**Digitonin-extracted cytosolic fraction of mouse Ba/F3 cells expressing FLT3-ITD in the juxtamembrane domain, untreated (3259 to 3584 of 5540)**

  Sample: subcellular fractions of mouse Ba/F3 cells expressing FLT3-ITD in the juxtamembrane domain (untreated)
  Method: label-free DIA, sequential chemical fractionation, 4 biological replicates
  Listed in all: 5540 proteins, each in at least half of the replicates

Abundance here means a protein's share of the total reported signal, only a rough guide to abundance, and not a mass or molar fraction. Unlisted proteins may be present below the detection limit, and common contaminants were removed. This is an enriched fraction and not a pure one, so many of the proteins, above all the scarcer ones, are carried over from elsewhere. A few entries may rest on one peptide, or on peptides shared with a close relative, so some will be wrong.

| gene | description | share (ppm) | detected in | known location |
| --- | --- | --- | --- | --- |
| Fn1 | Fibronectin | 34 | 4/4 | secreted and extracellular space |
| Nol11 | Nucleolar protein 11 | 34 | 4/4 | nucleus and nucleolus |
| Hps5 | BLOC-2 complex member HPS5 | 34 | 4/4 | cytoplasm and cytosol |
| Nol9 | Polynucleotide 5'-hydroxyl-kinase NOL9 | 34 | 4/4 | nucleus and nucleolus |
| Gon4l | GON-4-like protein | 34 | 4/4 | nucleus |
| Spryd3 |  | 34 | 4/4 |  |
| Glmn | Glomulin | 34 | 4/4 |  |
| Vps16 | Vacuolar protein sorting-associated protein 16 homolog | 34 | 4/4 | late endosome membrane and lysosome |
| Dpp8 | Dipeptidyl peptidase 8 | 34 | 4/4 | cytoplasm |
| Slfn9 | Schlafen family member 9 | 34 | 4/4 | cytoplasm |
| Trappc12 | Trafficking protein particle complex subunit 12 | 34 | 4/4 | endoplasmic reticulum and nucleus |
| Ensa | Alpha-endosulfine | 34 | 4/4 | cytoplasm |
| Cfap298 | Cilia- and flagella-associated protein 298 | 34 | 4/4 | cytoplasm and cytoskeleton |
| Dhcr24 | Delta(24)-sterol reductase | 34 | 3/4 | endoplasmic reticulum and Golgi |
| Ercc1 | DNA excision repair protein ERCC-1 | 34 | 4/4 | nucleus |
| Gtf3c1 | General transcription factor 3C polypeptide 1 | 33 | 4/4 | nucleus |
| Ftsj3 | pre-rRNA 2'-O-ribose RNA methyltransferase FTSJ3 | 33 | 3/4 | nucleus and nucleolus |
| Zmym2 | Zinc finger MYM-type protein 2 | 33 | 4/4 | nucleus |
| Reps1 | RalBP1-associated Eps domain-containing protein 1 | 33 | 4/4 | membrane and clathrin-coated pit |
| Jmy | Junction-mediating and -regulatory protein | 33 | 4/4 | nucleus and cytoplasmic vesicle |
| Hectd3 | E3 ubiquitin-protein ligase HECTD3 | 33 | 4/4 | cytoplasm and perinuclear region |
| Pla2g16 |  | 33 | 4/4 |  |
| Fbxo4 | F-box only protein 4 | 33 | 4/4 | cytoplasm |
| Tspan8 | Tetraspanin-8 | 33 | 4/4 | cell membrane |
| Tp53bp1 | TP53-binding protein 1 | 33 | 2/4 | nucleus and chromosome |
| Rbm7 | RNA-binding protein 7 | 33 | 4/4 | nucleus and nucleoplasm |
| Tsen34 | tRNA-splicing endonuclease subunit Sen34 | 33 | 4/4 | nucleus and nucleolus |
| Dusp12 | Dual specificity protein phosphatase 12 | 33 | 4/4 | nucleus and cytoplasm |
| Trim24 | Transcription intermediary factor 1-alpha | 33 | 3/4 | nucleus and cytoplasm |
| Arhgap28 | Rho GTPase-activating protein 28 | 33 | 4/4 |  |
| Echs1 | Enoyl-CoA hydratase, mitochondrial | 33 | 2/4 | mitochondrion |
| Tubgcp4 | Gamma-tubulin complex component 4 | 33 | 4/4 | cytoplasm and cytoskeleton |
| Nck1 | SH2/SH3 adapter protein Nck1 | 33 | 4/4 | cytoplasm and endoplasmic reticulum |
| Rnf13 | E3 ubiquitin-protein ligase RNF13 | 33 | 4/4 | endoplasmic reticulum and late endosome membrane |
| Hltf | Helicase-like transcription factor | 33 | 4/4 | cytoplasm and nucleus |
| Polr3h | DNA-directed RNA polymerase III subunit RPC8 | 33 | 4/4 | nucleus |
| Adat2 | tRNA-specific adenosine deaminase 2 | 33 | 4/4 |  |
| Ppm1b | Protein phosphatase 1B | 33 | 4/4 | cytoplasm and cytosol |
| Creld2 | Protein disulfide isomerase Creld2 | 33 | 4/4 | endoplasmic reticulum |
| Zfp655 |  | 33 | 3/4 |  |
| Wdr44 | WD repeat-containing protein 44 | 33 | 4/4 | cytoplasm and cytosol |
| Faim | Fas apoptotic inhibitory molecule 1 | 33 | 4/4 | cytoplasm |
| Mtx2 | Metaxin-2 | 33 | 4/4 | mitochondrion |
| Msh3 | DNA mismatch repair protein Msh3 | 33 | 4/4 |  |
| Espl1 | Separin | 33 | 4/4 | cytoplasm and nucleus |
| Dscr3 |  | 33 | 4/4 |  |
| Cdk5 | Cyclin-dependent kinase 5 | 33 | 4/4 | nucleus and cytoplasm |
| Setd1a | Histone-lysine N-methyltransferase SETD1A | 33 | 3/4 | nucleus and chromosome |
| Ercc3 | General transcription and DNA repair factor IIH helicase/translocase subunit XPB | 33 | 4/4 | nucleus |
| Ppwd1 | Peptidylprolyl isomerase domain and WD repeat-containing protein 1 | 33 | 4/4 | nucleus |
| Camkk2 | Calcium/calmodulin-dependent protein kinase kinase 2 | 33 | 4/4 | nucleus and cytoplasm |
| Ccdc174 | Coiled-coil domain-containing protein 174 | 33 | 4/4 | nucleus |
| Strn4 | Striatin-4 | 33 | 4/4 | cytoplasm and membrane |
| Nuf2 | Kinetochore protein Nuf2 | 33 | 4/4 | nucleus and chromosome |
| Ppp1r9b | Neurabin-2 | 33 | 3/4 | cytoplasm and cytoskeleton |
| Usp38 | Ubiquitin carboxyl-terminal hydrolase 38 | 33 | 4/4 | cytoplasm and nucleus |
| Sp3 | Transcription factor Sp3 | 33 | 4/4 | nucleus and pml body |
| Adal |  | 33 | 4/4 |  |
| Troap | Tastin | 33 | 4/4 | cytoplasm |
| Trmt44 | Probable tRNA (uracil-O(2)-)-methyltransferase | 33 | 4/4 | cytoplasm |
| Abr | Active breakpoint cluster region-related protein | 33 | 4/4 | cell projection and dendritic spine |
| Ogdh | 2-oxoglutarate dehydrogenase complex component E1 | 33 | 4/4 | mitochondrion and nucleus |
| Hif1an | Hypoxia-inducible factor 1-alpha inhibitor | 33 | 4/4 | nucleus and cytoplasm |
| Hps6 | BLOC-2 complex member HPS6 | 33 | 4/4 | microsome membrane and cytoplasm |
| Ddx11 | ATP-dependent DNA helicase DDX11 | 33 | 4/4 | nucleus and nucleolus |
| Elmo2 | Engulfment and cell motility protein 2 | 33 | 4/4 | cytoplasm and cytosol |
| Sugp1 | SURP and G-patch domain-containing protein 1 | 32 | 4/4 | nucleus |
| Rnf220 | E3 ubiquitin-protein ligase Rnf220 | 32 | 4/4 | cytoplasm and nucleus |
| Prkdc | DNA-dependent protein kinase catalytic subunit | 32 | 4/4 | nucleus and nucleolus |
| Nfyc | Nuclear transcription factor Y subunit gamma | 32 | 4/4 | nucleus |
| Arrb1 | Beta-arrestin-1 | 32 | 4/4 | cytoplasm and nucleus |
| Ints3 | Integrator complex subunit 3 | 32 | 4/4 | nucleus and cytoplasm |
| Hspbap1 | HSPB1-associated protein 1 | 32 | 4/4 | cytoplasm |
| Pmfbp1 | Polyamine-modulated factor 1-binding protein 1 | 32 | 4/4 | cell projection and cilium |
| Mcl1 | Induced myeloid leukemia cell differentiation protein Mcl-1 homolog | 32 | 3/4 | membrane and cytoplasm |
| Kif22 | Kinesin-like protein KIF22 | 32 | 4/4 | nucleus and cytoplasm |
| Ralgapa2 | Ral GTPase-activating protein subunit alpha-2 | 32 | 4/4 | cytoplasm |
| Tacc1 | Transforming acidic coiled-coil-containing protein 1 | 32 | 4/4 | cytoplasm and nucleus |
| Uevld | Ubiquitin-conjugating enzyme E2 variant 3 | 32 | 4/4 |  |
| Ring1 | E3 ubiquitin-protein ligase RING1 | 32 | 4/4 | nucleus |
| Khdc4 | KH homology domain-containing protein 4 | 32 | 4/4 | nucleus and cytoplasm |
| Adap1 |  | 32 | 4/4 |  |
| Dus2 | tRNA-dihydrouridine(20) synthase [NAD(P)+]-like | 32 | 4/4 | cytoplasm and endoplasmic reticulum |
| Nipbl | Nipped-B-like protein | 32 | 3/4 | nucleus and chromosome |
| Cit | Citron Rho-interacting kinase | 32 | 4/4 | cytoplasm |
| Fpgs | Folylpolyglutamate synthase, mitochondrial | 32 | 4/4 | mitochondrion and cytoplasm |
| Irak4 | Interleukin-1 receptor-associated kinase 4 | 32 | 4/4 | cytoplasm |
| Ammecr1 | Nuclear protein AMMECR1 | 32 | 4/4 | nucleus |
| Ate1 | Arginyl-tRNA--protein transferase 1 | 32 | 4/4 | nucleus and cytoplasm |
| Tmed7 |  | 32 | 3/4 |  |
| Chmp6 | Charged multivesicular body protein 6 | 32 | 4/4 | endomembrane system and endosome membrane |
| Il3ra | Interleukin-3 receptor subunit alpha | 32 | 3/4 | cell membrane and endomembrane system |
| Ttc39b | Tetratricopeptide repeat protein 39B | 32 | 4/4 |  |
| Snx27 | Sorting nexin-27 | 32 | 4/4 | early endosome membrane and cytoplasm |
| Ptprcap | Protein tyrosine phosphatase receptor type C-associated protein | 32 | 4/4 | membrane |
| Rufy3 | Protein RUFY3 | 32 | 4/4 | cytoplasm and endomembrane system |
| Orc4 | Origin recognition complex subunit 4 | 32 | 4/4 | nucleus |
| Commd5 | COMM domain-containing protein 5 | 32 | 4/4 | nucleus and cytoplasm |
| Gtf3c4 | General transcription factor 3C polypeptide 4 | 32 | 4/4 | nucleus |
| Akap10 | A-kinase anchor protein 10, mitochondrial | 32 | 4/4 | mitochondrion and membrane |
| Gns | N-acetylglucosamine-6-sulfatase | 32 | 4/4 | lysosome |
| Adat1 | tRNA-specific adenosine deaminase 1 | 32 | 4/4 |  |
| Chmp1b2 | Charged multivesicular body protein 1B2 | 32 | 4/4 | cytoplasm and cytosol |
| Ddx60 |  | 32 | 3/4 |  |
| Desi1 | Desumoylating isopeptidase 1 | 32 | 2/4 | cytoplasm and nucleus |
| Pan2 | PAN2-PAN3 deadenylation complex catalytic subunit Pan2 | 32 | 4/4 | cytoplasm and p-body |
| Rb1 | Retinoblastoma-associated protein | 32 | 4/4 | nucleus and cytoplasm |
| Usp11 | Ubiquitin carboxyl-terminal hydrolase 11 | 32 | 4/4 | nucleus and cytoplasm |
| Rabggtb | Geranylgeranyl transferase type-2 subunit beta | 32 | 4/4 |  |
| Smn1 | Survival motor neuron protein | 32 | 4/4 | nucleus and gem |
| Thap11 | THAP domain-containing protein 11 | 32 | 4/4 | nucleus and cytoplasm |
| Prcp | Lysosomal Pro-X carboxypeptidase | 31 | 3/4 | lysosome |
| Stfa2 | Stefin-2 | 31 | 4/4 | cytoplasm |
| Pnn | Pinin | 31 | 4/4 | nucleus and cell junction |
| Paip2 | Polyadenylate-binding protein-interacting protein 2 | 31 | 4/4 | cytoplasm |
| Fbxo25 | F-box only protein 25 | 31 | 4/4 | nucleus |
| Rab31 | Ras-related protein Rab-31 | 31 | 4/4 | early endosome and Golgi |
| Utp14a | U3 small nucleolar RNA-associated protein 14 homolog A | 31 | 4/4 | nucleus and nucleolus |
| Heatr1 |  | 31 | 4/4 |  |
| Pms2 | Mismatch repair endonuclease PMS2 | 31 | 4/4 | nucleus |
| Kpna6 | Importin subunit alpha-7 | 31 | 4/4 | cytoplasm |
| Slain2 | SLAIN motif-containing protein 2 | 31 | 3/4 | cytoplasm and cytoskeleton |
| Traf2 | TNF receptor-associated factor 2 | 31 | 4/4 | cytoplasm |
| Pygo2 |  | 31 | 4/4 |  |
| Fcho2 | F-BAR domain only protein 2 | 31 | 4/4 | membrane and clathrin-coated pit |
| Brap | BRCA1-associated protein | 31 | 4/4 | cytoplasm |
| Pgpep1 | Pyroglutamyl-peptidase 1 | 31 | 4/4 | cytoplasm |
| Phkg2 | Phosphorylase b kinase gamma catalytic chain, liver/testis isoform | 31 | 4/4 |  |
| Smarca4 | SWI/SNF-related matrix-associated actin-dependent regulator of chromatin subfamily A member 4 | 31 | 3/4 | nucleus |
| Brca1 | Breast cancer type 1 susceptibility protein homolog | 31 | 4/4 | nucleus and chromosome |
| Nosip | Nitric oxide synthase-interacting protein | 31 | 4/4 | cytoplasm and nucleus |
| Tbc1d4 | TBC1 domain family member 4 | 31 | 4/4 | cytoplasm |
| Pde3b | cGMP-inhibited 3',5'-cyclic phosphodiesterase 3B | 31 | 4/4 | membrane |
| Kif16b | Kinesin-like protein KIF16B | 31 | 4/4 | cytoplasm and cytoskeleton |
| Ptp4a1 | Protein tyrosine phosphatase type IVA 1 | 31 | 4/4 | cell membrane and early endosome |
| Pank2 | Pantothenate kinase 2, mitochondrial | 31 | 4/4 | cytoplasm and cytosol |
| Ppp2r5e | Serine/threonine-protein phosphatase 2A 56 kDa regulatory subunit epsilon isoform | 31 | 4/4 | cytoplasm |
| Gltp | Glycolipid transfer protein | 31 | 4/4 | cytoplasm |
| Edem3 | ER degradation-enhancing alpha-mannosidase-like protein 3 | 31 | 3/4 | endoplasmic reticulum |
| Sap30bp | SAP30-binding protein | 31 | 4/4 | nucleus |
| Washc5 | WASH complex subunit 5 | 31 | 4/4 | cytoplasm and cytosol |
| Uckl1 | Uridine-cytidine kinase-like 1 | 31 | 4/4 | cytoplasm and nucleus |
| Atg5 | Autophagy protein 5 | 31 | 4/4 | cytoplasm and preautophagosomal structure membrane |
| Por | NADPH--cytochrome P450 reductase | 31 | 4/4 | endoplasmic reticulum |
| Paxx | Protein PAXX | 31 | 4/4 | nucleus and chromosome |
| Actb | Actin, cytoplasmic 1 | 31 | 4/4 | cytoplasm and cytoskeleton |
| Gosr1 | Golgi SNAP receptor complex member 1 | 31 | 4/4 | Golgi |
| Fignl1 | Fidgetin-like protein 1 | 31 | 4/4 | nucleus and cytoplasm |
| Nagpa | N-acetylglucosamine-1-phosphodiester alpha-N-acetylglucosaminidase | 31 | 4/4 | Golgi |
| Atg4b | Cysteine protease ATG4B | 31 | 4/4 | cytoplasm and cytosol |
| Anapc16 | Anaphase-promoting complex subunit 16 | 31 | 3/4 | cytoplasm and nucleus |
| Ppp1r18 | Phostensin | 31 | 4/4 | cytoplasm and cytoskeleton |
| Eif4ebp1 | Eukaryotic translation initiation factor 4E-binding protein 1 | 31 | 2/4 | cytoplasm and nucleus |
| Trappc9 | Trafficking protein particle complex subunit 9 | 31 | 4/4 | Golgi and endoplasmic reticulum |
| Znhit6 | Box C/D snoRNA protein 1 | 31 | 4/4 |  |
| Dtd2 | D-aminoacyl-tRNA deacylase 2 | 31 | 4/4 | cytoplasm |
| Hdac8 | Histone deacetylase 8 | 31 | 4/4 | nucleus and chromosome |
| Stx6 | Syntaxin-6 | 31 | 3/4 | Golgi and recycling endosome membrane |
| Pdpk1 | 3-phosphoinositide-dependent protein kinase 1 | 31 | 4/4 | cytoplasm and nucleus |
| Acadl | Long-chain specific acyl-CoA dehydrogenase, mitochondrial | 31 | 4/4 | mitochondrion |
| Phf3 |  | 31 | 4/4 |  |
| Ndufv2 | NADH dehydrogenase [ubiquinone] flavoprotein 2, mitochondrial | 31 | 2/4 | mitochondrion |
| Ercc2 | General transcription and DNA repair factor IIH helicase subunit XPD | 31 | 4/4 | nucleus and cytoplasm |
| Cdan1 | Codanin-1 | 31 | 4/4 | cytoplasm and nucleus |
| Trim32 | E3 ubiquitin-protein ligase TRIM32 | 31 | 4/4 | cytoplasm |
| Gmpr | GMP reductase 1 | 31 | 4/4 |  |
| Rcsd1 | CapZ-interacting protein | 31 | 4/4 |  |
| Rrbp1 | Ribosome-binding protein 1 | 30 | 3/4 | endoplasmic reticulum |
| Dffa | DNA fragmentation factor subunit alpha | 30 | 4/4 | cytoplasm |
| Rgs14 | Regulator of G-protein signaling 14 | 30 | 4/4 | nucleus and pml body |
| Optn | Optineurin | 30 | 4/4 | cytoplasm and perinuclear region |
| Arhgap19 | Rho GTPase-activating protein 19 | 30 | 4/4 |  |
| Khnyn | Protein KHNYN | 30 | 4/4 |  |
| Cutc | Copper homeostasis protein cutC homolog | 30 | 4/4 | cytoplasm and nucleus |
| Nudt18 | 8-oxo-dGDP phosphatase NUDT18 | 30 | 3/4 |  |
| Homer1 | Homer protein homolog 1 | 30 | 4/4 | cytoplasm and postsynaptic density |
| Gripap1 | GRIP1-associated protein 1 | 30 | 4/4 | early endosome membrane and recycling endosome membrane |
| Galns | N-acetylgalactosamine-6-sulfatase | 30 | 3/4 | lysosome |
| Trappc5 | Trafficking protein particle complex subunit 5 | 30 | 4/4 | Golgi and endoplasmic reticulum |
| Tbc1d10b | TBC1 domain family member 10B | 30 | 4/4 | cytoplasm |
| Aga | N(4)-(beta-N-acetylglucosaminyl)-L-asparaginase | 30 | 4/4 | lysosome |
| Trmt1l | tRNA (guanine(27)-N(2))-dimethyltransferase | 30 | 4/4 | nucleus and nucleolus |
| Cwc15 | Spliceosome-associated protein CWC15 homolog | 30 | 4/4 | nucleus |
| Ubp1 | Upstream-binding protein 1 | 30 | 4/4 | nucleus |
| Mob4 | MOB-like protein phocein | 30 | 3/4 | cytoplasm and perinuclear region |
| Ncapg2 | Condensin-2 complex subunit G2 | 30 | 4/4 | nucleus |
| Fam117a | Protein FAM117A | 30 | 4/4 |  |
| Morf4l1 | Mortality factor 4-like protein 1 | 30 | 4/4 | nucleus |
| Osbpl8 | Oxysterol-binding protein-related protein 8 | 30 | 4/4 | endoplasmic reticulum and nucleus |
| Akap1 | A-kinase anchor protein 1, mitochondrial | 30 | 2/4 | mitochondrion and endoplasmic reticulum |
| Dennd4c | DENN domain-containing protein 4C | 30 | 4/4 | cytoplasmic vesicle membrane and cell membrane |
| Setd6 | N-lysine methyltransferase SETD6 | 30 | 4/4 | nucleus |
| Flot1 | Flotillin-1 | 30 | 4/4 | cell membrane and endosome |
| S100a1 | Protein S100-A1 | 30 | 4/4 | cytoplasm and sarcoplasmic reticulum |
| Nr3c1 | Glucocorticoid receptor | 30 | 4/4 | cytoplasm and nucleus |
| Guf1 | Translation factor Guf1, mitochondrial | 30 | 2/4 | mitochondrion |
| Mettl6 | tRNA N(3)-cytidine methyltransferase METTL6 | 30 | 4/4 | cytoplasm and nucleus |
| Ptpra | Receptor-type tyrosine-protein phosphatase alpha | 30 | 4/4 | cell membrane and cell junction |
| Bora | Protein aurora borealis | 30 | 4/4 |  |
| Jund | Transcription factor JunD | 30 | 4/4 | nucleus |
| Gpn3 | GPN-loop GTPase 3 | 30 | 4/4 |  |
| Vps50 | Syndetin | 30 | 4/4 | recycling endosome and membrane |
| Arap1 | Arf-GAP with Rho-GAP domain, ANK repeat and PH domain-containing protein 1 | 30 | 4/4 | cytoplasm and Golgi |
| Nrde2 | Nuclear exosome regulator NRDE2 | 30 | 4/4 | nucleus and nucleolus |
| Efr3a | Protein EFR3 homolog A | 30 | 4/4 | cell membrane and cytoplasm |
| Baiap2 | BAR/IMD domain-containing adapter protein 2 | 30 | 4/4 | cytoplasm and membrane |
| Ap5b1 | AP-5 complex subunit beta-1 | 30 | 4/4 |  |
| Bad | Bcl2-associated agonist of cell death | 30 | 4/4 | mitochondrion and cytoplasm |
| Vcpkmt | Protein N-lysine methyltransferase METTL21D | 30 | 4/4 | cytoplasm |
| Znf281 | Zinc finger protein 281 | 30 | 4/4 | nucleus |
| Dgkg | Diacylglycerol kinase gamma | 30 | 4/4 | membrane and cytoplasm |
| Cd37 | Leukocyte antigen CD37 | 30 | 4/4 | cell membrane |
| Ggnbp2 | Gametogenetin-binding protein 2 | 30 | 4/4 | cytoplasmic vesicle |
| Tbc1d10a | TBC1 domain family member 10A | 30 | 4/4 | cell projection and microvillus |
| Atxn1 | Ataxin-1 | 30 | 4/4 | cytoplasm and nucleus |
| Gatad2b | Transcriptional repressor p66-beta | 30 | 4/4 | nucleus and chromosome |
| Muc13 | Mucin-13 | 29 | 2/4 | cell membrane and secreted |
| Lrrk1 | Leucine-rich repeat serine/threonine-protein kinase 1 | 29 | 4/4 | cytoplasm and cell membrane |
| Dynlrb1 | Dynein light chain roadblock-type 1 | 29 | 4/4 | cytoplasm and cytoskeleton |
| Alkbh8 | tRNA (carboxymethyluridine(34)-5-O)-methyltransferase ALKBH8 | 29 | 4/4 | cytoplasm and nucleus |
| Parp4 | Protein mono-ADP-ribosyltransferase PARP4 | 29 | 4/4 | cytoplasm and nucleus |
| Armh3 | Armadillo-like helical domain-containing protein 3 | 29 | 4/4 | Golgi and cytoplasm |
| Dnajc11 | DnaJ homolog subfamily C member 11 | 29 | 4/4 | mitochondrion |
| Shpk | Sedoheptulokinase | 29 | 4/4 | cytoplasm |
| Avl9 | Late secretory pathway protein AVL9 homolog | 29 | 4/4 | recycling endosome and membrane |
| Tradd | Tumor necrosis factor receptor type 1-associated DEATH domain protein | 29 | 4/4 | nucleus and cytoplasm |
| Braf | Serine/threonine-protein kinase B-raf | 29 | 4/4 | nucleus and cytoplasm |
| Vps37b | Vacuolar protein sorting-associated protein 37B | 29 | 4/4 | late endosome membrane |
| Dido1 | Death-inducer obliterator 1 | 29 | 4/4 | cytoplasm and nucleus |
| Atf7ip | Activating transcription factor 7-interacting protein 1 | 29 | 3/4 | nucleus |
| Ccnb2 | G2/mitotic-specific cyclin-B2 | 29 | 4/4 |  |
| Nhlrc3 | NHL repeat-containing protein 3 | 29 | 4/4 |  |
| Kif13a | Kinesin-like protein KIF13A | 29 | 4/4 | Golgi and cytoplasm |
| Noc2l | Nucleolar complex protein 2 homolog | 29 | 4/4 | nucleus and nucleoplasm |
| Znf24 | Zinc finger protein 24 | 29 | 3/4 | nucleus |
| Manba | Beta-mannosidase | 29 | 4/4 | lysosome |
| Cdkn2d | Cyclin-dependent kinase 4 inhibitor D | 29 | 3/4 | nucleus and cytoplasm |
| Ercc4 | DNA repair endonuclease XPF | 29 | 4/4 | nucleus and chromosome |
| Gabpb2 | GA-binding protein subunit beta-2 | 29 | 4/4 | nucleus |
| Trappc10 | Trafficking protein particle complex subunit 10 | 29 | 4/4 | Golgi |
| Erc1 | ELKS/Rab6-interacting/CAST family member 1 | 29 | 4/4 | cytoplasm and cytoskeleton |
| Hps1 | BLOC-3 complex member HPS1 | 29 | 4/4 |  |
| Nsrp1 | Nuclear speckle splicing regulatory protein 1 | 29 | 4/4 | nucleus |
| Brip1 | Fanconi anemia group J protein homolog | 29 | 4/4 | nucleus and cytoplasm |
| Ndc80 | Kinetochore protein NDC80 homolog | 29 | 4/4 | nucleus and chromosome |
| Klhl22 | Kelch-like protein 22 | 29 | 4/4 | cytoplasm and cytosol |
| Wdr41 | WD repeat-containing protein 41 | 29 | 4/4 | cytoplasm |
| Fndc3a | Fibronectin type-III domain-containing protein 3A | 29 | 4/4 | Golgi |
| Tex10 | Testis-expressed protein 10 | 29 | 4/4 | nucleus and nucleolus |
| Rassf2 | Ras association domain-containing protein 2 | 29 | 4/4 | nucleus and cytoplasm |
| Trim44 | Tripartite motif-containing protein 44 | 29 | 4/4 |  |
| Nagk | N-acetyl-D-glucosamine kinase | 29 | 4/4 |  |
| Paxbp1 | PAX3- and PAX7-binding protein 1 | 29 | 4/4 | nucleus |
| Egln1 | Egl nine homolog 1 | 29 | 4/4 | cytoplasm and nucleus |
| Ist1 | IST1 homolog | 29 | 4/4 | cytoplasmic vesicle and cytoplasm |
| Stam | Signal transducing adapter molecule 1 | 29 | 4/4 | cytoplasm and early endosome membrane |
| Prex1 | Phosphatidylinositol 3,4,5-trisphosphate-dependent Rac exchanger 1 protein | 29 | 4/4 | cytoplasm and cytosol |
| Aes |  | 29 | 4/4 |  |
| Spindoc | Spindlin interactor and repressor of chromatin-binding protein | 29 | 3/4 | nucleus and chromosome |
| Vhl | von Hippel-Lindau disease tumor suppressor | 29 | 4/4 | cytoplasm and cell membrane |
| Tti1 | TELO2-interacting protein 1 homolog | 29 | 4/4 | cytoplasm |
| Cog3 | Conserved oligomeric Golgi complex subunit 3 | 29 | 4/4 | Golgi |
| Klhdc4 | Kelch domain-containing protein 4 | 29 | 4/4 |  |
| Cnnm3 | Metal transporter CNNM3 | 29 | 4/4 | cell membrane |
| Kif4 | Chromosome-associated kinesin KIF4 | 29 | 4/4 | nucleus and chromosome |
| Elp6 | Elongator complex protein 6 | 29 | 4/4 | cytoplasm and nucleus |
| Ptp4a2 | Protein tyrosine phosphatase type IVA 2 | 29 | 4/4 | cell membrane and early endosome |
| Paip1 | Polyadenylate-binding protein-interacting protein 1 | 29 | 4/4 | cytoplasm |
| Tbrg1 | Transforming growth factor beta regulator 1 | 28 | 2/4 | nucleus |
| Abcc1 | Multidrug resistance-associated protein 1 | 28 | 4/4 | cell membrane and basolateral cell membrane |
| Adar | Double-stranded RNA-specific adenosine deaminase | 28 | 4/4 | cytoplasm and nucleus |
| Epsti1 | Epithelial-stromal interaction protein 1 | 28 | 4/4 |  |
| Tbc1d17 | TBC1 domain family member 17 | 28 | 4/4 | cytoplasmic vesicle and autophagosome |
| Haus4 | HAUS augmin-like complex subunit 4 | 28 | 4/4 | cytoplasm and cytoskeleton |
| Ppp3r1 | Calcineurin subunit B type 1 | 28 | 4/4 | cytoplasm and cytosol |
| Nab1 | NGFI-A-binding protein 1 | 28 | 3/4 | nucleus |
| Mtmr1 | Phosphatidylinositol-3-phosphate phosphatase MTMR1 | 28 | 4/4 | cell membrane and cytoplasm |
| Abhd17b | Alpha/beta hydrolase domain-containing protein 17B | 28 | 3/4 | cell membrane and recycling endosome membrane |
| Traf6 | TNF receptor-associated factor 6 | 28 | 4/4 | cytoplasm and cell cortex |
| Usp22 | Ubiquitin carboxyl-terminal hydrolase 22 | 28 | 4/4 | nucleus and cytoplasm |
| Cdc37l1 | Hsp90 co-chaperone Cdc37-like 1 | 28 | 4/4 | cytoplasm |
| Snapc4 | snRNA-activating protein complex subunit 4 | 28 | 4/4 | nucleus |
| Abhd5 | 1-acylglycerol-3-phosphate O-acyltransferase ABHD5 | 28 | 4/4 | cytoplasm and lipid droplet |
| Gstt2 | Glutathione S-transferase theta-2 | 28 | 4/4 | cytoplasm and cytosol |
| Zbed3 | Zinc finger BED domain-containing protein 3 | 28 | 4/4 | cytoplasm and membrane |
| Rad54l2 | Helicase ARIP4 | 28 | 4/4 | nucleus |
| Icam2 | Intercellular adhesion molecule 2 | 28 | 3/4 | membrane and cell projection |
| Tbc1d2b | TBC1 domain family member 2B | 28 | 4/4 | early endosome |
| Arhgap18 | Rho GTPase-activating protein 18 | 28 | 4/4 | cytoplasm |
| Rhoc | Rho-related GTP-binding protein RhoC | 28 | 4/4 | cell membrane and cleavage furrow |
| Plcg1 | 1-phosphatidylinositol 4,5-bisphosphate phosphodiesterase gamma-1 | 28 | 4/4 | cell projection and lamellipodium |
| Ptprj | Receptor-type tyrosine-protein phosphatase eta | 28 | 4/4 | cell membrane and cell projection |
| Gtf3c5 | General transcription factor 3C polypeptide 5 | 28 | 4/4 | nucleus |
| Golgb1 |  | 28 | 3/4 |  |
| Unc119b | Protein unc-119 homolog B | 28 | 4/4 | cell projection and cilium |
| Rasa2 | Ras GTPase-activating protein 2 | 28 | 4/4 | cell membrane |
| Naa16 | N-alpha-acetyltransferase 16, NatA auxiliary subunit | 28 | 4/4 |  |
| Macrod1 | ADP-ribose glycohydrolase MACROD1 | 28 | 4/4 | nucleus |
| Raf1 | RAF proto-oncogene serine/threonine-protein kinase | 28 | 4/4 | cytoplasm and cell membrane |
| Mau2 | MAU2 chromatid cohesion factor homolog | 28 | 4/4 | nucleus and nucleoplasm |
| Gm16286 |  | 28 | 4/4 |  |
| Tmem30a | Cell cycle control protein 50A | 28 | 4/4 | membrane and cell membrane |
| Il16 | Pro-interleukin-16 | 28 | 4/4 | secreted and cytoplasm |
| Atf2 | Cyclic AMP-dependent transcription factor ATF-2 | 28 | 4/4 | nucleus and cytoplasm |
| Ncoa1 | Nuclear receptor coactivator 1 | 28 | 4/4 | nucleus |
| Eif4a3 | Eukaryotic initiation factor 4A-III | 28 | 2/4 | nucleus and cytoplasm |
| Rab24 | Ras-related protein Rab-24 | 28 | 2/4 | cytoplasm and cytosol |
| Map2k7 | Dual specificity mitogen-activated protein kinase kinase 7 | 28 | 4/4 | nucleus and cytoplasm |
| Pikfyve | 1-phosphatidylinositol 3-phosphate 5-kinase | 28 | 4/4 | endosome membrane and early endosome membrane |
| Shkbp1 | SH3KBP1-binding protein 1 | 28 | 4/4 | lysosome |
| 5730455P16Rik |  | 28 | 4/4 |  |
| Brix1 | Ribosome biogenesis protein BRX1 homolog | 28 | 4/4 | nucleus and nucleolus |
| Wdr62 | WD repeat-containing protein 62 | 28 | 4/4 | nucleus and cytoplasm |
| Katnb1 | Katanin p80 WD40 repeat-containing subunit B1 | 28 | 3/4 | cytoplasm and cytoskeleton |
| Nat9 | Alpha/beta-tubulin-N-acetyltransferase 9 | 28 | 4/4 |  |
| Wac | WW domain-containing adapter protein with coiled-coil | 28 | 4/4 | nucleus |
| Virma | Protein virilizer homolog | 28 | 4/4 | nucleus and nucleoplasm |
| Diablo | Diablo IAP-binding mitochondrial protein | 28 | 3/4 | mitochondrion and cytoplasm |
| Pcf11 | Pre-mRNA cleavage complex 2 protein Pcf11 | 28 | 4/4 | nucleus |
| Gins1 | DNA replication complex GINS protein PSF1 | 28 | 4/4 | nucleus and chromosome |
| Prpf38a | Pre-mRNA-splicing factor 38A | 28 | 4/4 | nucleus |
| Tom1l2 | TOM1-like protein 2 | 28 | 4/4 |  |
| Pcdhb3 |  | 28 | 4/4 |  |
| Rbm6 |  | 28 | 4/4 |  |
| Gmds | GDP-mannose 4,6 dehydratase | 28 | 4/4 |  |
| Lpp | Lipoma-preferred partner homolog | 28 | 4/4 | nucleus and cytoplasm |